# Proteome of an Escherichia coli pta deletion mutant compared with wild type

The pta gene encodes phosphate acetyltransferase, which converts acetyl-CoA to acetyl phosphate. Acetate kinase then turns acetyl phosphate into acetate, generating ATP. This Pta-AckA route is the main path of acetate overflow in E. coli, and acetyl phosphate also serves as a phosphate donor for some two-component response regulators. Whole cells of the deletion mutant and its wild-type parent were compared by label-free SWATH mass spectrometry.

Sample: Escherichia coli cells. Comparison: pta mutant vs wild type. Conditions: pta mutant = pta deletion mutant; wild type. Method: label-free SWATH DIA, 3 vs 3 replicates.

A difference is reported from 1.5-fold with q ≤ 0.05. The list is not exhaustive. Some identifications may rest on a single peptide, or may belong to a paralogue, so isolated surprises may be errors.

Of 906 proteins compared, 70 were higher and 93 lower in “pta mutant” than in “wild type”.

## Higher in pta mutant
Gene name,Protein name,Fold change,Same direction in
grcA,Autonomous glycyl radical cofactor,6x,3/3
ynhG,"Probable L,D-transpeptidase YnhG",5.1x,3/3
yoaB,RutC family protein YoaB,5x,3/3
fimA,"Type-1 fimbrial protein, A chain",4.9x,3/3
ybgS,Uncharacterized protein YbgS,4.5x,3/3
hchA,Protein/nucleic acid deglycase 1,3.8x,3/3
rplL,Large ribosomal subunit protein bL12,3.5x,3/3
livJ,Leu/Ile/Val-binding protein,3.3x,3/3
ydiH,Uncharacterized protein YdiH,3.2x,3/3
rmf,Ribosome modulation factor,2.8x,3/3
yccU,Uncharacterized protein YccU,2.7x,3/3
aceF,Dihydrolipoyllysine-residue acetyltransferase component of pyruvate dehydrogenase complex,2.7x,3/3
lamB,Maltoporin,2.5x,3/3
yjbJ,UPF0337 protein YjbJ,2.5x,3/3
clpB,Chaperone protein ClpB,2.4x,3/3
ldhA,D-lactate dehydrogenase,2.4x,3/3
raiA,Ribosome-associated inhibitor A,2.4x,3/3
oppC,Oligopeptide transport system permease protein OppC,2.3x,3/3
osmC,Peroxiredoxin OsmC,2.3x,3/3
glpD,Aerobic glycerol-3-phosphate dehydrogenase,2.3x,3/3
ribB,"3,4-dihydroxy-2-butanone 4-phosphate synthase",2.3x,3/3
yghA,Uncharacterized oxidoreductase YghA,2.3x,3/3
mscL,Large-conductance mechanosensitive channel,2.2x,3/3
aceE,Pyruvate dehydrogenase E1 component,2.2x,3/3
manZ,PTS system mannose-specific EIID component,2.2x,3/3
gadB,Glutamate decarboxylase beta,2.2x,3/3
guaB,Inosine-5'-monophosphate dehydrogenase,2.1x,3/3
slp,Outer membrane protein Slp,2.1x,3/3
uspG,Universal stress protein UP12,2x,3/3
uspF,Universal stress protein F,2x,3/3
kbp,Potassium binding protein Kbp,1.9x,3/3
lpdA,Dihydrolipoyl dehydrogenase,1.9x,3/3
yeaG,Serine/threonine kinase YeaG,1.9x,3/3
ptsI,Phosphoenolpyruvate-protein phosphotransferase,1.9x,3/3
gadC,Glutamate/gamma-aminobutyrate antiporter,1.9x,3/3
uspA,Universal stress protein A,1.8x,3/3
cysI,Sulfite reductase [NADPH] hemoprotein beta-component,1.8x,3/3
acnA,Aconitate hydratase A,1.8x,3/3
yagU,Inner membrane protein YagU,1.8x,3/3
gcd,Quinoprotein glucose dehydrogenase,1.8x,3/3
otsA,Trehalose-6-phosphate synthase,1.8x,3/3
serA,D-3-phosphoglycerate dehydrogenase,1.8x,3/3
ompT,Protease 7,1.7x,3/3
ahr,Aldehyde reductase Ahr,1.7x,3/3
dps,DNA protection during starvation protein,1.7x,3/3
yebV,Uncharacterized protein YebV,1.7x,3/3
rplY,Large ribosomal subunit protein bL25,1.7x,3/3
ompX,Outer membrane protein X,1.7x,3/3
tktB,Transketolase 2,1.7x,3/3
yeaH,UPF0229 protein YeaH,1.7x,3/3
infA,Translation initiation factor IF-1,1.6x,3/3
manX,PTS system mannose-specific EIIAB component,1.6x,3/3
talA,Transaldolase A,1.6x,3/3
gss,Bifunctional glutathionylspermidine synthetase/amidase,1.6x,3/3
ihfA,Integration host factor subunit alpha,1.6x,3/3
gpmI,"2,3-bisphosphoglycerate-independent phosphoglycerate mutase",1.6x,3/3
msrC,Free methionine-R-sulfoxide reductase,1.6x,3/3
dkgA,Methylglyoxal reductase DkgA,1.6x,3/3
hpt,Hypoxanthine phosphoribosyltransferase,1.6x,3/3
sufS,Cysteine desulfurase,1.6x,3/3
malK,Maltose/maltodextrin import ATP-binding protein MalK,1.6x,3/3
pyrD,Dihydroorotate dehydrogenase (quinone),1.6x,3/3
guaA,GMP synthase [glutamine-hydrolyzing],1.6x,3/3
tmaR,Pole-localizer protein TmaR,1.6x,3/3
pyrC,Dihydroorotase,1.5x,3/3
bolA,DNA-binding transcriptional regulator BolA,1.5x,3/3
metQ,D-methionine-binding lipoprotein MetQ,1.5x,3/3
pflB,Formate acetyltransferase 1,1.5x,3/3
pykF,Pyruvate kinase I,1.5x,3/3
proQ,RNA chaperone ProQ,1.5x,3/3

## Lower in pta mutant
Gene,Name,Fold change,Same direction in
tnaA,Tryptophanase,24x,3/3
aceA,Isocitrate lyase,14x,3/3
dsdA,D-serine dehydratase,13x,3/3
glcG,Protein GlcG,8.9x,3/3
glcB,Malate synthase G,7.7x,3/3
cspD,Cold shock-like protein CspD,6x,3/3
mglB,D-galactose/methyl-galactoside binding periplasmic protein MglB,5.9x,3/3
lsrB,Autoinducer 2-binding protein LsrB,5.3x,3/3
actP,Cation/acetate symporter ActP,5.2x,3/3
aceB,Malate synthase A,4.5x,3/3
puuC,NADP/NAD-dependent aldehyde dehydrogenase PuuC,4.2x,3/3
lsrF,"3-hydroxy-5-phosphonooxypentane-2,4-dione thiolase",4.1x,3/3
puuE,4-aminobutyrate aminotransferase PuuE,4.1x,3/3
acs,Acetyl-coenzyme A synthetase,3.4x,3/3
cycA,D-serine/D-alanine/glycine transporter,3.4x,3/3
astC,Succinylornithine transaminase,3.2x,3/3
patD,Gamma-aminobutyraldehyde dehydrogenase,3.2x,3/3
rbsB,Ribose import binding protein RbsB,3.2x,3/3
fadA,3-ketoacyl-CoA thiolase FadA,3.1x,3/3
fadH,"2,4-dienoyl-CoA reductase [(2E)-enoyl-CoA-producing]",2.9x,3/3
putA,Bifunctional protein PutA,2.8x,3/3
aldA,Lactaldehyde dehydrogenase,2.7x,3/3
ugpB,sn-glycerol-3-phosphate-binding periplasmic protein UgpB,2.6x,3/3
gcvT,Aminomethyltransferase,2.5x,3/3
ytfQ,Galactofuranose-binding protein YtfQ,2.5x,3/3
fadL,Long-chain fatty acid transport protein,2.3x,3/3
astB,N-succinylarginine dihydrolase,2.3x,3/3
aspA,Aspartate ammonia-lyase,2.3x,3/3
ugpC,sn-glycerol-3-phosphate import ATP-binding protein UgpC,2.3x,3/3
astA,Arginine N-succinyltransferase,2.3x,3/3
gatB,PTS system galactitol-specific EIIB component,2.3x,3/3
gatC,PTS system galactitol-specific EIIC component,2.2x,3/3
ydcS,Bifunctional polyhydroxybutyrate synthase / ABC transporter periplasmic binding protein,2.2x,3/3
atpC,ATP synthase epsilon chain,2.1x,3/3
dppF,Dipeptide transport ATP-binding protein DppF,2.1x,3/3
dctA,Aerobic C4-dicarboxylate transport protein,2.1x,3/3
maeB,NADP-dependent malic enzyme,2.1x,3/3
astE,Succinylglutamate desuccinylase,2.1x,3/3
chrR,Quinone reductase,2.1x,3/3
nagE,PTS system N-acetylglucosamine-specific EIICBA component,1.9x,3/3
asnB,Asparagine synthetase B [glutamine-hydrolyzing],1.9x,3/3
argT,Lysine/arginine/ornithine-binding periplasmic protein,1.9x,3/3
degQ,Periplasmic pH-dependent serine endoprotease DegQ,1.9x,3/3
mppA,Periplasmic murein peptide-binding protein MppA,1.9x,3/3
ucpA,Oxidoreductase UcpA,1.9x,3/3
glnH,Glutamine-binding periplasmic protein,1.9x,3/3
dadA,D-amino acid dehydrogenase,1.9x,3/3
gcvP,Glycine dehydrogenase (decarboxylating),1.8x,3/3
gatA,PTS system galactitol-specific EIIA component,1.8x,3/3
aphA,Class B acid phosphatase,1.8x,3/3
cpdB,"2',3'-cyclic-nucleotide 2'-phosphodiesterase/3'-nucleotidase",1.8x,3/3
tas,Protein tas,1.8x,3/3
cspE,Cold shock-like protein CspE,1.8x,3/3
asnA,Aspartate--ammonia ligase,1.8x,3/3
mtlA,PTS system mannitol-specific EIICBA component,1.8x,3/3
dppA,Dipeptide-binding protein,1.8x,3/3
lexA,LexA repressor,1.8x,3/3
rbsD,D-ribose pyranase,1.8x,3/3
mukB,Chromosome partition protein MukB,1.8x,3/3
frdA,Fumarate reductase flavoprotein subunit,1.8x,3/3
crl,Sigma factor-binding protein Crl,1.7x,3/3
deaD,ATP-dependent RNA helicase DeaD,1.7x,3/3
hisJ,Histidine-binding periplasmic protein,1.7x,3/3
mdh,Malate dehydrogenase,1.7x,3/3
udp,Uridine phosphorylase,1.7x,3/3
gltA,Citrate synthase,1.7x,3/3
wzzE,ECA polysaccharide chain length modulation protein,1.6x,3/3
cdd,Cytidine deaminase,1.6x,3/3
dadX,"Alanine racemase, catabolic",1.6x,3/3
ugpQ,"Glycerophosphodiester phosphodiesterase, cytoplasmic",1.6x,3/3
aspC,Aspartate aminotransferase,1.6x,3/3
mdoD,Glucans biosynthesis protein D,1.6x,3/3
ppsA,Phosphoenolpyruvate synthase,1.6x,3/3
ndk,Nucleoside diphosphate kinase,1.6x,3/3
glnA,Glutamine synthetase,1.6x,3/3
mgsA,Methylglyoxal synthase,1.6x,3/3
deoD,Purine nucleoside phosphorylase DeoD-type,1.6x,3/3
artI,Putative ABC transporter arginine-binding protein 2,1.6x,3/3
ihfB,Integration host factor subunit beta,1.6x,3/3
selD,"Selenide, water dikinase",1.5x,3/3
ggt,Glutathione hydrolase proenzyme,1.5x,3/3
fnr,Fumarate and nitrate reduction regulatory protein,1.5x,3/3
atpE,ATP synthase subunit c,1.5x,3/3
arnA,Bifunctional polymyxin resistance protein ArnA,1.5x,3/3

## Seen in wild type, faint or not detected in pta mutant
Gene,Name,Replicates detected
pta,Phosphate acetyltransferase,3/3
fadB,Fatty acid oxidation complex subunit alpha,3/3
apt,Adenine phosphoribosyltransferase,3/3
puuB,Gamma-glutamylputrescine oxidoreductase,3/3
zapG,Z-ring associated protein G,3/3
dppD,Dipeptide transport ATP-binding protein DppD,3/3
ddpA,"Probable D,D-dipeptide-binding periplasmic protein DdpA",3/3
fadE,Acyl-coenzyme A dehydrogenase,3/3
fadD,Long-chain-fatty-acid--CoA ligase,3/3

Phosphate acetyltransferase itself was detected only in wild-type cells, as expected for the deletion. Acetate-assimilation and glyoxylate-shunt proteins (AceA, AceB, GlcB, Acs, the acetate symporter ActP) are lower in the mutant, along with fatty acid degradation enzymes (FadA, FadH, FadL; FadB, FadD and FadE not detected in the mutant) and the catabolite-repressed tryptophanase TnaA. Pyruvate dehydrogenase subunits AceE and AceF and D-lactate dehydrogenase LdhA are higher, consistent with rerouting of pyruvate and acetyl-CoA when the acetate pathway is blocked, though part of the pattern may reflect a difference in growth state between the two strains.